Golgi phosphoprotein 3 (APZ42_032460) in Daphnia magna [A0A0N8AI66]

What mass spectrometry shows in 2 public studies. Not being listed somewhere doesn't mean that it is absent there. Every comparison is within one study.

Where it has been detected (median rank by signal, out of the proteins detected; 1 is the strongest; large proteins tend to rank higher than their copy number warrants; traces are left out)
  gut	no. 1600 of 5000 (1 study)
  whole organism	no. 1100 of 2300 (1 study)
  whole body	no. 2100 of 4400 (1 study)